# Protein content of whole brain from 15-day-old wild-type mice (1 to 245 of 4416)

Whole brains were taken from 15-day-old wild-type mice, the non-transgenic littermates of APP/PS1 mice. APP/PS1 mice carry mutant human amyloid precursor protein and presenilin-1 genes and are a common model of Alzheimer's disease amyloid pathology. Brain protein was digested and measured by label-free data-independent acquisition mass spectrometry.

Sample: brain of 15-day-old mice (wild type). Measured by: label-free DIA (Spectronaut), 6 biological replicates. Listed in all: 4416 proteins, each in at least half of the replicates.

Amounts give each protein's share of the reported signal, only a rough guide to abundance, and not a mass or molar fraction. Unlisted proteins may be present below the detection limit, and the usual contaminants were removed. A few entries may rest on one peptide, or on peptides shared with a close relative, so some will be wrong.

- Gapdh, Glyceraldehyde-3-phosphate dehydrogenase: 24000 ppm
- Dpysl2, Dihydropyrimidinase-related protein 2: 18000 ppm
- Hspa8, Heat shock cognate 71 kDa protein: 15000 ppm
- Ckb, Creatine kinase B-type: 14000 ppm
- Ywhaz, 14-3-3 protein zeta/delta: 13000 ppm
- Atp5f1a, ATP synthase F(1) complex subunit alpha, mitochondrial: 12000 ppm
- Atp5f1b, ATP synthase F(1) complex catalytic subunit beta, mitochondrial: 12000 ppm
- Cltc, Clathrin heavy chain 1: 12000 ppm
- Atp1a3, Sodium/potassium-transporting ATPase subunit alpha-3: 9600 ppm
- Mdh2, Malate dehydrogenase, mitochondrial: 9500 ppm
- Dpysl3, Dihydropyrimidinase-related protein 3: 9300 ppm
- Eno1, Alpha-enolase: 9200 ppm
- Atp1b1, Sodium/potassium-transporting ATPase subunit beta-1: 8700 ppm
- Mdh1, Malate dehydrogenase, cytoplasmic: 8400 ppm
- Ywhag, 14-3-3 protein gamma: 8000 ppm
- Map2, Microtubule-associated protein 2: 7700 ppm
- Nsf, Vesicle-fusing ATPase: 7400 ppm
- Glul, Glutamine synthetase: 7000 ppm
- Tpi1, Triosephosphate isomerase: 6600 ppm
- Ywhae, 14-3-3 protein epsilon: 6600 ppm
- Atp1a1, Sodium/potassium-transporting ATPase subunit alpha-1: 6600 ppm
- Dync1h1, Cytoplasmic dynein 1 heavy chain 1: 5900 ppm
- Cfl1, Cofilin-1: 5800 ppm
- Crmp1, Dihydropyrimidinase-related protein 1: 5800 ppm
- Dpysl5, Dihydropyrimidinase-related protein 5: 5700 ppm
- Basp1, Brain acid soluble protein 1: 5300 ppm
- Tubb2a, Tubulin beta-2A chain: 5300 ppm
- Got1, Aspartate aminotransferase, cytoplasmic: 5200 ppm
- Aldoc, Fructose-bisphosphate aldolase C: 5100 ppm
- Tubb5, Tubulin beta-5 chain: 5000 ppm
- Hsp90ab1, Heat shock protein HSP 90-beta: 5000 ppm
- Vcp, Transitional endoplasmic reticulum ATPase: 4900 ppm
- Uchl1, Ubiquitin carboxyl-terminal hydrolase isozyme L1: 4700 ppm
- Pebp1, Phosphatidylethanolamine-binding protein 1: 4600 ppm
- Aco2, Aconitate hydratase, mitochondrial: 4600 ppm
- Ldhb, L-lactate dehydrogenase B chain: 4400 ppm
- Map1a, Microtubule-associated protein 1A: 4100 ppm
- Camk2a, Calcium/calmodulin-dependent protein kinase type II subunit alpha: 4100 ppm
- Cntn1, Contactin-1: 3900 ppm
- Hsp90aa1, Heat shock protein HSP 90-alpha: 3900 ppm
- Mif, Macrophage migration inhibitory factor: 3800 ppm
- Fscn1, Fascin: 3700 ppm
- Got2, Aspartate aminotransferase, mitochondrial: 3600 ppm
- Pgam1, Phosphoglycerate mutase 1: 3500 ppm
- Gpm6a, Neuronal membrane glycoprotein M6-a: 3500 ppm
- Uba1, Ubiquitin-like modifier-activating enzyme 1: 3500 ppm
- Map1b, Microtubule-associated protein 1B: 3300 ppm
- Pgk1, Phosphoglycerate kinase 1: 3200 ppm
- Gdi1, Rab GDP dissociation inhibitor alpha: 3100 ppm
- Gpi, Glucose-6-phosphate isomerase: 3100 ppm
- Ldha, L-lactate dehydrogenase A chain: 3100 ppm
- Atp6v1b2, V-type proton ATPase subunit B, brain isoform: 3100 ppm
- Ywhah, 14-3-3 protein eta: 3100 ppm
- Tubb3, Tubulin beta-3 chain: 3100 ppm
- Nefl, Neurofilament light polypeptide: 3000 ppm
- Eef2, Elongation factor 2: 3000 ppm
- Gnb1, Guanine nucleotide-binding protein G(I)/G(S)/G(T) subunit beta-1: 3000 ppm
- Tuba4a, Tubulin alpha-4A chain: 2900 ppm
- Eno2, Gamma-enolase: 2800 ppm
- Aldoa, Fructose-bisphosphate aldolase A: 2700 ppm
- Nefm, Neurofilament medium polypeptide: 2700 ppm
- Cox6b1, Cytochrome c oxidase subunit 6B1: 2700 ppm
- Calm1/Calm2/Calm3, Calmodulin-1: 2700 ppm
- Syt1, Synaptotagmin-1: 2500 ppm
- Eef1a1, Elongation factor 1-alpha 1: 2500 ppm
- Prdx2, Peroxiredoxin-2: 2400 ppm
- Atp6v0a1, V-type proton ATPase 116 kDa subunit a 1: 2400 ppm
- Tmsb4x, Thymosin beta-4: 2400 ppm
- Ppp2r1a, Serine/threonine-protein phosphatase 2A 65 kDa regulatory subunit A alpha isoform: 2400 ppm
- Ina, Alpha-internexin: 2400 ppm
- Dpysl4, Dihydropyrimidinase-related protein 4: 2300 ppm
- Atp2b2, Plasma membrane calcium-transporting ATPase 2: 2300 ppm
- Ywhaq, 14-3-3 protein theta: 2200 ppm
- Hnrnpu, Heterogeneous nuclear ribonucleoprotein U: 2200 ppm
- Atp6v1e1, V-type proton ATPase subunit E 1: 2200 ppm
- Tkt, Transketolase: 2100 ppm
- Cs, Citrate synthase, mitochondrial: 2100 ppm
- Pdia3, Protein disulfide-isomerase A3: 2100 ppm
- Stmn1, Stathmin: 2100 ppm
- Fasn, Fatty acid synthase: 2100 ppm
- Eef1g, Elongation factor 1-gamma: 2100 ppm
- Hspa4, Heat shock 70 kDa protein 4: 2100 ppm
- Wdr1, WD repeat-containing protein 1: 2100 ppm
- Hspa5, Endoplasmic reticulum chaperone BiP: 2000 ppm
- Gap43, Neuromodulin: 2000 ppm
- Septin7, Septin-7: 1900 ppm
- Vsnl1, Visinin-like protein 1: 1900 ppm
- Gda, Guanine deaminase: 1900 ppm
- Coro1a, Coronin-1A: 1900 ppm
- Tf, Serotransferrin: 1900 ppm
- Ap2a1, AP-2 complex subunit alpha-1: 1900 ppm
- Fabp7, Fatty acid-binding protein, brain: 1900 ppm
- Sncb, Beta-synuclein: 1800 ppm
- Atp5po, ATP synthase peripheral stalk subunit OSCP, mitochondrial: 1800 ppm
- Fabp5, Fatty acid-binding protein 5: 1800 ppm
- Slc25a4, ADP/ATP translocase 1: 1800 ppm
- Stx1b, Syntaxin-1B: 1700 ppm
- Pacsin1, Protein kinase C and casein kinase substrate in neurons protein 1: 1700 ppm
- Oxct1, Succinyl-CoA:3-ketoacid coenzyme A transferase 1, mitochondrial: 1700 ppm
- Cct3, T-complex protein 1 subunit gamma: 1700 ppm
- Septin5, Septin-5: 1700 ppm
- Camk2b, Calcium/calmodulin-dependent protein kinase type II subunit beta: 1700 ppm
- Thy1, Thy-1 membrane glycoprotein: 1700 ppm
- Ap2m1, AP-2 complex subunit mu: 1700 ppm
- Prdx6, Peroxiredoxin-6: 1700 ppm
- Calr, Calreticulin: 1700 ppm
- Cox5b, Cytochrome c oxidase subunit 5B, mitochondrial: 1600 ppm
- Arhgdia, Rho GDP-dissociation inhibitor 1: 1600 ppm
- Snca, Alpha-synuclein: 1600 ppm
- Hbb-b1, Hemoglobin subunit beta-1: 1600 ppm
- Atp1a2, Sodium/potassium-transporting ATPase subunit alpha-2: 1600 ppm
- Ap2b1, AP-2 complex subunit beta: 1600 ppm
- Trap1, Heat shock protein 75 kDa, mitochondrial: 1600 ppm
- Amph, Amphiphysin: 1600 ppm
- Rab3a, Ras-related protein Rab-3A: 1600 ppm
- Tagln3, Transgelin-3: 1600 ppm
- Hnrnpm, Heterogeneous nuclear ribonucleoprotein M: 1500 ppm
- Sod1, Superoxide dismutase [Cu-Zn]: 1500 ppm
- Ap2a2, AP-2 complex subunit alpha-2: 1500 ppm
- Snap91, Clathrin coat assembly protein AP180: 1500 ppm
- Tubb2b, Tubulin beta-2B chain: 1500 ppm
- Acat1, Acetyl-CoA acetyltransferase, mitochondrial: 1500 ppm
- Rack1, Small ribosomal subunit protein RACK1: 1500 ppm
- Ckmt1, Creatine kinase U-type, mitochondrial: 1500 ppm
- Myh10, Myosin-10: 1500 ppm
- Hsph1, Heat shock protein 105 kDa: 1500 ppm
- Prdx1, Peroxiredoxin-1: 1500 ppm
- Synj1, Synaptojanin-1: 1500 ppm
- Ube2n, Ubiquitin-conjugating enzyme E2 N: 1500 ppm
- Fkbp1a, Peptidyl-prolyl cis-trans isomerase FKBP1A: 1500 ppm
- Pfkm, ATP-dependent 6-phosphofructokinase, muscle type: 1500 ppm
- Syp, Synaptophysin: 1500 ppm
- Napb, Beta-soluble NSF attachment protein: 1400 ppm
- Atp2b1, Plasma membrane calcium-transporting ATPase 1: 1400 ppm
- Cct8, T-complex protein 1 subunit theta: 1400 ppm
- Gprin1, G protein-regulated inducer of neurite outgrowth 1: 1400 ppm
- Hsp90b1, Endoplasmin: 1400 ppm
- Pkm, Pyruvate kinase PKM: 1400 ppm
- Hspe1, 10 kDa heat shock protein, mitochondrial: 1400 ppm
- Tubb1, Tubulin beta-1 chain: 1400 ppm
- Cct4, T-complex protein 1 subunit delta: 1400 ppm
- Hspd1, 60 kDa heat shock protein, mitochondrial: 1400 ppm
- Ndufs1, NADH-ubiquinone oxidoreductase 75 kDa subunit, mitochondrial: 1400 ppm
- Dbi, Acyl-CoA-binding protein: 1400 ppm
- Eef1a2, Elongation factor 1-alpha 2: 1400 ppm
- Uqcrc1, Cytochrome b-c1 complex subunit 1, mitochondrial: 1300 ppm
- Pdha1, Pyruvate dehydrogenase E1 component subunit alpha, somatic form, mitochondrial: 1300 ppm
- Cct2, T-complex protein 1 subunit beta: 1300 ppm
- Stip1, Stress-induced-phosphoprotein 1: 1300 ppm
- Npepps, Puromycin-sensitive aminopeptidase: 1300 ppm
- Gng2, Guanine nucleotide-binding protein G(I)/G(S)/G(O) subunit gamma-2: 1300 ppm
- Sh3gl2, Endophilin-A1: 1300 ppm
- Dctn2, Dynactin subunit 2: 1300 ppm
- Myo5a, Unconventional myosin-Va: 1300 ppm
- Hnrnpl, Heterogeneous nuclear ribonucleoprotein L: 1300 ppm
- Pcp4, Calmodulin regulator protein PCP4: 1300 ppm
- Tpm3, Tropomyosin alpha-3 chain: 1300 ppm
- Usp5, Ubiquitin carboxyl-terminal hydrolase 5: 1300 ppm
- Matr3, Matrin-3: 1300 ppm
- Ppp1r7, Protein phosphatase 1 regulatory subunit 7: 1300 ppm
- Lasp1, LIM and SH3 domain protein 1: 1300 ppm
- Slc25a3, Solute carrier family 25 member 3: 1200 ppm
- Mapk1, Mitogen-activated protein kinase 1: 1200 ppm
- Cox6c, Cytochrome c oxidase subunit 6C: 1200 ppm
- Cox5a, Cytochrome c oxidase subunit 5A, mitochondrial: 1200 ppm
- Ncan, Neurocan core protein: 1200 ppm
- Tubb4a, Tubulin beta-4A chain: 1200 ppm
- Uqcrc2, Cytochrome b-c1 complex subunit 2, mitochondrial: 1200 ppm
- Sptbn1, Spectrin beta chain, non-erythrocytic 1: 1200 ppm
- Atp6v0d1, V-type proton ATPase subunit d 1: 1100 ppm
- Rab33b, Ras-related protein Rab-33B: 1100 ppm
- Phgdh, D-3-phosphoglycerate dehydrogenase: 1100 ppm
- Cct5, T-complex protein 1 subunit epsilon: 1100 ppm
- Prkcg, Protein kinase C gamma type: 1100 ppm
- Ptprz1, Receptor-type tyrosine-protein phosphatase zeta: 1100 ppm
- Arpc1a, Actin-related protein 2/3 complex subunit 1A: 1100 ppm
- Bdh1, D-beta-hydroxybutyrate dehydrogenase, mitochondrial: 1100 ppm
- Park7, Parkinson disease protein 7 homolog: 1100 ppm
- Lrp1, Prolow-density lipoprotein receptor-related protein 1: 1100 ppm
- Camkv, CaM kinase-like vesicle-associated protein: 1100 ppm
- Dstn, Destrin: 1100 ppm
- Pdhb, Pyruvate dehydrogenase E1 component subunit beta, mitochondrial: 1100 ppm
- Capza2, F-actin-capping protein subunit alpha-2: 1100 ppm
- Hspa12a, Heat shock 70 kDa protein 12A: 1100 ppm
- Pygb, Glycogen phosphorylase, brain form: 1100 ppm
- Rps3a, Small ribosomal subunit protein eS1: 1100 ppm
- Hspa9, Stress-70 protein, mitochondrial: 1100 ppm
- Ddah1, N(G),N(G)-dimethylarginine dimethylaminohydrolase 1: 1100 ppm
- H2bc7/H2bc14/H2bc3/…, Histone H2B type 1-F/J/L: 1000 ppm
- H4c1, Histone H4: 1000 ppm
- Rps3, Small ribosomal subunit protein uS3: 1000 ppm
- Actr3, Actin-related protein 3: 1000 ppm
- Actr2, Actin-related protein 2: 1000 ppm
- Prkar2b, cAMP-dependent protein kinase type II-beta regulatory subunit: 1000 ppm
- Ak1, Adenylate kinase isoenzyme 1: 1000 ppm
- Syngap1, Ras/Rap GTPase-activating protein SynGAP: 1000 ppm
- Cand1, Cullin-associated NEDD8-dissociated protein 1: 1000 ppm
- Rpsa, Small ribosomal subunit protein uS2: 1000 ppm
- Purb, Transcriptional regulator protein Pur-beta: 1000 ppm
- Atp6v1a, V-type proton ATPase catalytic subunit A: 1000 ppm
- Ntm, Neurotrimin: 1000 ppm
- Idh1, Isocitrate dehydrogenase [NADP] cytoplasmic: 1000 ppm
- Arpc2, Actin-related protein 2/3 complex subunit 2: 990 ppm
- Gpd2, Glycerol-3-phosphate dehydrogenase, mitochondrial: 990 ppm
- Uqcrfs1, Cytochrome b-c1 complex subunit Rieske, mitochondrial: 980 ppm
- Vim, Vimentin: 980 ppm
- Ptms, Parathymosin: 980 ppm
- Anxa6, Annexin A6: 980 ppm
- Scrn1, Secernin-1: 980 ppm
- Rtn1, Reticulon-1: 970 ppm
- Sfpq, Splicing factor, proline- and glutamine-rich: 970 ppm
- iRT: 960 ppm
- Tubb4b, Tubulin beta-4B chain: 960 ppm
- Tppp, Tubulin polymerization-promoting protein: 960 ppm
- Pabpc1, Polyadenylate-binding protein 1: 950 ppm
- Slc12a5, Solute carrier family 12 member 5: 950 ppm
- Clta, Clathrin light chain A: 950 ppm
- Aldh1l1, Cytosolic 10-formyltetrahydrofolate dehydrogenase: 930 ppm
- Cap1, Adenylyl cyclase-associated protein 1: 920 ppm
- Atp6v1c1, V-type proton ATPase subunit C 1: 910 ppm
- Atp5f1c, ATP synthase F(1) complex subunit gamma, mitochondrial: 910 ppm
- Gnb2, Guanine nucleotide-binding protein G(I)/G(S)/G(T) subunit beta-2: 910 ppm
- Stx1a, Syntaxin-1A: 900 ppm
- Rab7a, Ras-related protein Rab-7a: 890 ppm
- Aars1, Alanine--tRNA ligase, cytoplasmic: 880 ppm
- Phb1, Prohibitin 1: 880 ppm
- Nrcam, Neuronal cell adhesion molecule: 870 ppm
- Vdac2, Non-selective voltage-gated ion channel VDAC2: 870 ppm
- Cbr1, Carbonyl reductase [NADPH] 1: 860 ppm
- Sv2a, Synaptic vesicle glycoprotein 2A: 860 ppm
- Plp1, Myelin proteolipid protein: 860 ppm
- Acly, ATP-citrate synthase: 860 ppm
- Sdha, Succinate dehydrogenase [ubiquinone] flavoprotein subunit, mitochondrial: 850 ppm
- Bcan, Brevican core protein: 850 ppm
- Cct7, T-complex protein 1 subunit eta: 850 ppm
- Tmsb10, Thymosin beta-10: 840 ppm
- Apoa1, Apolipoprotein A-I: 840 ppm
- Crym, Ketimine reductase mu-crystallin: 840 ppm
- Map6, Microtubule-associated protein 6: 840 ppm
- Cox4i1, Cytochrome c oxidase subunit 4 isoform 1, mitochondrial: 840 ppm
- Nup85, Nuclear pore complex protein Nup85: 830 ppm
- Mtco2, Cytochrome c oxidase subunit 2: 830 ppm
- Ndufa4, Cytochrome c oxidase subunit NDUFA4: 830 ppm
- Tubb6, Tubulin beta-6 chain: 830 ppm
- L1cam, Neural cell adhesion molecule L1: 820 ppm

Glycolytic enzymes, creatine kinase B, 14-3-3 proteins, the neuronal sodium pump subunit Atp1a3 and cytoskeletal proteins such as Map2 lead the list, as expected for brain. Collapsin response mediator proteins (Dpysl2, Dpysl3, Dpysl5, Crmp1) and Basp1 rank high, in keeping with ongoing axon growth in the juvenile brain.